# Homo sapiens SNX24 (Sorting nexin-24)

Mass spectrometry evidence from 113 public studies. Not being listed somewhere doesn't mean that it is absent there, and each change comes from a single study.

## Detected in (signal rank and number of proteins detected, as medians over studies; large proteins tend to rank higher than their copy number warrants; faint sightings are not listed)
* blood platelets — #1800 of 4100 (1 study)
* OVCAR-8 cells — #2200 of 6000 (1 study)
* brain — #2600 of 6300 (1 study)
* MDA-MB-415 cells — #2100 of 4000 (1 study)
* NCI-H660 cells — #3200 of 9500 (1 study)
* EGI-1 cells — #2600 of 5800 (1 study)
* hESC-derived organoids — #3400 of 7200 (1 study)
* PC-3 cells — #3800 of 9000 (1 study)
* BLM cells — #3700 of 7700 (1 study)
* PANC-1 cells — #3700 of 7800 (1 study)
* SK-MEL-147 cells — #3800 of 8000 (1 study)
* BT-20 cells — #2700 of 4000 (1 study)
* HEK293 cells — #3900 of 8100 (3 studies, 3100 to 5400)
* SK-MEL-2 cells — #3500 of 6600 (1 study)
* iPSC-derived endothelial cells — #3600 of 6700 (1 study)
* K029A cells — #3500 of 6300 (1 study)
* induced neurons — #3900 of 7600 (1 study)
* HEK293T cells — #4100 of 8100 (4 studies, 2900 to 5300)
* placenta barrier model — #3900 of 7000 (1 study)
* microglia — #4000 of 7200 (1 study)
* RKO cells — #3700 of 5900 (1 study)
* stem cell-derived islets — #3200 of 4700 (1 study)
* MCF7 cells — #4100 of 7500 (6 studies, 2400 to 5700)
* LPS141 cells — #4400 of 8200 (1 study)
* glioma stem cells — #4100 of 7000 (1 study)
* cerebral cortex — #3600 of 5500 (1 study)
* LNCaP cells — #4600 of 8800 (1 study)
* iPSC-derived cardiomyocytes — #3900 of 6200 (3 studies, 3200 to 4100)
* A375 cells — #4400 of 8000 (2 studies, 3900 to 5000)
* iPSC-derived dopaminergic neurons — #4600 of 8800 (1 study)
* H1299 cells — #3800 of 5700 (2 studies, 2700 to 4800)
* substantia nigra — #3700 of 5200 (1 study)
* U2OS cells — #4800 of 8700 (3 studies, 4600 to 5300)
* neural progenitor cells — #3900 of 5700 (1 study)
* adrenal gland — #4100 of 6300 (1 study)
* articular chondrocytes — #4400 of 7200 (1 study)
* renal proximal tubular epithelial cells (Homo sapiens with BK polyomavirus) — #4100 of 6400 (1 study)
* myocardium — #4100 of 6000 (1 study)
* renal proximal tubular epithelial cells — #4200 of 6400 (1 study)
* NCI-H1975 cells — #4800 of 7900 (1 study)
* MCF10A cells — #5000 of 8400 (2 studies, 4400 to 5600)
* HAP1 cells — #5000 of 8200 (2 studies, 4800 to 5100)
* NCI-H2030 cells — #4900 of 7900 (1 study)
* A549 cells — #4800 of 7500 (5 studies, 2200 to 6600)
* GAMG cells — #4500 of 6600 (1 study)
* white matter — #4600 of 6900 (1 study)
* iPSC-derived macrophages — #5300 of 9100 (1 study)
* organotypic epidermis — #4600 of 6700 (1 study)
* MDA-MB-231 cells — #5400 of 9400 (3 studies, 4200 to 6400)
* glioblastoma — #5100 of 8300 (2 studies, 4000 to 6300)
* HepG2 cells — #5200 of 8400 (4 studies, 4300 to 5900)
* SH-SY5Y cells — #5100 of 8000 (4 studies, 4600 to 6000)
* K562 cells — #5000 of 7700 (2 studies, 4800 to 5200)
* induced pluripotent stem cells — #5100 of 7900 (4 studies, 4200 to 5300)
* OV81.2 cells — #5000 of 7200 (1 study)
* BE(2)-C cells — #5100 of 7400 (1 study)
* trophectoderm-like cells — #5500 of 8600 (1 study)
* H441 cells — #5300 of 7700 (2 studies, 5200 to 5400)
* DLD-1 cells — #5900 of 9300 (2 studies, 5600 to 6200)
* blood outgrowth endothelial cells — #5600 of 8300 (1 study)
* A431 cells — #5500 of 7900 (1 study)
* SW480 cells — #5800 of 8800 (2 studies, 5400 to 6200)
* endothelial colony forming cells — #5800 of 8300 (1 study)
* ARPE-19 cells — #5800 of 8300 (1 study)
* liver endothelial cells — #5900 of 8400 (1 study)
* kidney tubular epithelial cells — #6400 of 9200 (1 study)
* MDA-MB-468 cells — #7000 of 11000 (1 study)
* Huh7 cells — #6800 of 9800 (3 studies, 4900 to 7500)

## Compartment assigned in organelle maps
* cytosol — HEK293 cells

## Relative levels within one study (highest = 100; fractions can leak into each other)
* thyroid cancer cells 100, pleura cancer cell lines 81, endometrium cancer cell lines 68, bone cancer cell lines 58, down to haematopoietic and lymphoid cancer cell lines 14
* MCF7 cells 100, HCC1954 cells 61, HCC1937 cells 59, HCC70 cells 54, down to HCC1187 cells 45
* MCF7 cells 100, BT-20 cells 90, CAL-51 cells 73, SUM149PT cells 73, down to MDA-MB-157 cells 46
* MDA-MB-231 cells 100, SUM185PE cells 93, MDA-MB-468 cells 91, BT-549 cells 74, down to HCC2157 cells 44
* TANOUE cells 100, NALM-16 cells 82, A3 cells 74, CCRF-CEM cells 72, down to RPMI-8402 cells 6
* HuH-6 cells 100, SNU-182 cells 94, HepG2 cells 68, PLC/PRF/5 cells 56, down to SNU-387 cells 23
* SK-MEL-2 cells 100, BLM cells 75, SK-MEL-147 cells 69, LPS141 cells 54, down to K562 cells 5
* Huh-6 cells 100, SNU-182 cells 94, HepG2 cells 68, PLC/PRF/5 cells 56, down to PH5CH-LTm cells 15

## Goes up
* CR-1-31-B (10 nM, 36 h) vs DMSO [human A375 melanoma cells]: 2.2× (n=4)
* CR-1-31-B (10 nM, 36 h) vs DMSO [BRAF-inhibitor-resistant human A375R melanoma cells selected with PLX4032]: 1.5× (n=4)
* adrenocortical tumour vs normal adrenal tissue [adrenal gland tissue from children]: 1.9× (n=32)
* auxin-induced UPF1 depletion (15 h) vs DMSO [human HCT116 cells with auxin-inducible degron-tagged UPF1]: 1.6× (n=5)
* auxin-induced UPF1 depletion (18 h) vs DMSO [human HCT116 cells with auxin-inducible degron-tagged UPF1]: 1.6× (n=5)
* auxin-induced UPF1 depletion (24 h) vs DMSO [human HCT116 cells with auxin-inducible degron-tagged UPF1]: 1.8× (n=4)
* COX6B1 knockout vs wild type [human HEK293 cells]: 1.9× (n=3)
* ATP5F1B knockout vs wild type [human HEK293 cells]: 1.8× (n=3)
* PHD2 and GSTP1 double knockout vs control [human HT29 colorectal cancer cells]: 2.2× (n=3)
* Inflachromene (5 days) vs untreated [proliferative early-passage human IMR90 lung fibroblasts]: 2.3× (n=3)
* replicative senescent vs proliferative cells [human IMR90 lung fibroblasts]: 1.7× (n=4)
* day 7 of neuronal induction vs undifferentiated iPSCs [human iPSC-derived cells carrying doxycycline-inducible NGN2, cultured feeder-free]: 2.3× (n=3)
* day 14 of neuronal induction vs undifferentiated iPSCs [human iPSC-derived cells carrying doxycycline-inducible NGN2, cultured feeder-free]: 2.2× (n=3)
* day 60 vs day 5 of maturation, wild type [human iPSC-derived cardiomyocytes]: 6.7× (n=3)
* day 60 vs day 5 of maturation, cTnC D65A mutant [human iPSC-derived cardiomyocytes]: 3.5× (n=3)
* day 11 of differentiation vs day 0 iPSCs [human Ff-I01 iPSCs differentiated into hepatocyte-like cells in 2D culture]: 1.5× (n=3)
* chronic BRAF-inhibitor resistant vs parental, both DMSO-treated [human K029A melanoma cells]: 4.6× (n=3)
* day 15 of differentiation vs day 0, wild type [human LUHMES cells differentiated towards neurons in culture]: 2.9× (n=3)
* palbociclib (7 days) vs DMSO, in serum-containing medium [human MDA-MB-231 breast cancer cells]: 1.3× (n=2)
* palbociclib (7 days) vs DMSO, serum-free medium for the last 24 h [human MDA-MB-231 breast cancer cells]: 1.4× (n=3)
* wheldone (1 µM, 24 h) vs DMSO [human OVCAR3 ovarian cancer cells]: 1.6× (n=3)
* JWJ-01-306 (5 days) vs DMSO [human pancreatic ductal adenocarcinoma cells]: 1.5× (n=3)
* day 3 vs day 0 of neuronal induction, 2D culture [human ReNcell neural stem cells differentiated into neurons]: 1.5× (n=2)
* day 8 vs day 0 of neuronal induction, 2D culture [human ReNcell neural stem cells differentiated into neurons]: 1.7× (n=2)
* day 18 vs day 0 of neuronal induction, 2D culture [human ReNcell neural stem cells differentiated into neurons]: 2× (n=2)
* day 8 vs day 0 of neuronal induction, 3D culture [human ReNcell neural stem cells differentiated into neurons]: 1.4× (n=2)
* day 18 vs day 0 of neuronal induction, 3D culture [human ReNcell neural stem cells differentiated into neurons]: 1.3× (n=2)
* 48 h after enzymatic dissociation vs undissociated monolayer [human induced pluripotent stem cell-derived retinal pigment epithelium monolayers]: 1.4× (n=3)
* palbociclib alone (enlarged) vs palbociclib plus Torin1 for 6 days [human RPE1 cells arrested in G1 with palbociclib]: 1.4× (n=3)
* retinoic acid (7 days) vs vehicle [human SH-SY5Y neuroblastoma cells]: quantified only in RA 7 d (n=3)
* differentiated vs undifferentiated, wild type [human SH-SY5Y neuroblastoma cells]: 2.9× (n=3)
* IFN-γ (24 h) vs untreated control at 24 h [human U-2 OS osteosarcoma cells]: quantified only in IFN-γ 24 h (n=3)

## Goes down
* rosiglitazone vs solvent control [adipocytes differentiated in culture from stromal vascular fraction cells of human subcutaneous adipose tissue]: 2.9× (n=7)
* IFNγ vs untreated [human HAP1 wild-type cells]: 1.9× (n=3)
* co-culture with neural progenitor cells vs spheroids alone [human MCF-7 breast cancer cells FACS-sorted from 3D spheroids]: 2.2× (n=4)
* long-term estrogen-deprived (LTED) vs parental, both serum-starved and unstimulated [human MCF7 breast cancer cells]: 2.3× (n=3)
* tamoxifen-resistant (TAMR) vs parental, both serum-starved and unstimulated [human MCF7 breast cancer cells]: 1.8× (n=3)
* long-term estrogen-deprived (LTED) cells in their own estrogen-free medium vs parental cells in normal medium [human MCF7 breast cancer cells]: 2.3× (n=3)
* tamoxifen-resistant (TAMR) cells with 4-hydroxytamoxifen vs parental cells in normal medium [human MCF7 breast cancer cells]: 1.8× (n=3)
* long-term estrogen deprivation vs parental regular medium [human MCF7 breast cancer cells]: 2.7× (n=3)
* PC3 prostate cancer cells vs benign RWPE-1 cells, both in MEM [human PC3 prostate cancer cells vs human RWPE-1 benign prostate epithelial cells]: 2.1× (n=3)
* reconditioning with whole blood vs decellularized [tissue-engineered human veins]: 1.8× (n=15)

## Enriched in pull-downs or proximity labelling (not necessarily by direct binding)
* wild-type (0 h) CK1α pull-down vs CK1α knockout [anti-CK1α immunoprecipitates from human cultured cells]: quantified only in WT 0 h (n=4)
* wild-type (2 h) CK1α pull-down vs CK1α knockout [anti-CK1α immunoprecipitates from human cultured cells]: quantified only in WT 2 h (n=4)
* APEX2-ULK1 vs APEX2 alone, both with non-targeting siRNA [APEX2 proximity-labelling streptavidin pull-downs from human HEK293 Flp-In T-REx cells]: 3.5× (n=3)
* APEX2-ULK1 wild type vs APEX2 alone, both tethered to mitochondria [APEX2 proximity-labelling streptavidin pull-downs from human U2OS Flp-In T-REx cells expressing mitochondria-anchored FRB-FIS1]: 3.5× (n=3)

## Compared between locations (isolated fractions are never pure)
* cultured fibroblasts vs cultured keratinocytes [Homo sapiens]: quantified only in fibroblasts (n=5)

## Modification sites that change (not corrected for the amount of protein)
* S113 phosphorylation (Q9Y343): vvDD-IL2 vaccinia virus infection vs mock [human PANC-1 pancreatic carcinoma cells]: 1.4× lower (n=4)
* S113 phosphorylation (Q9Y343): okadaic acid vs untreated [human retinal pigment epithelial cells]: 1.4× lower (n=3)
* S113 phosphorylation (Q9Y343): kinase-dead DYRK1A(K188R)-SFB vs wild-type DYRK1A-SFB overexpression [human RPE-1 retinal pigment epithelial cells]: 1.3× lower (n=4)
* S116 phosphorylation (Q9Y343): USP7 inhibitor (2 h) vs untreated [human retinal pigment epithelial cells]: 1.4× lower (n=3)
* S116 phosphorylation (Q9Y343): USP7 inhibitor (4 h) vs untreated [human retinal pigment epithelial cells]: 1.6× lower (n=2)
* S116 phosphorylation (Q9Y343): okadaic acid vs untreated [human retinal pigment epithelial cells]: 1.5× lower (n=3)
* S116 phosphorylation (Q9Y343): kinase-dead DYRK1A(K188R)-SFB vs wild-type DYRK1A-SFB overexpression [human RPE-1 retinal pigment epithelial cells]: 1.4× lower (n=4)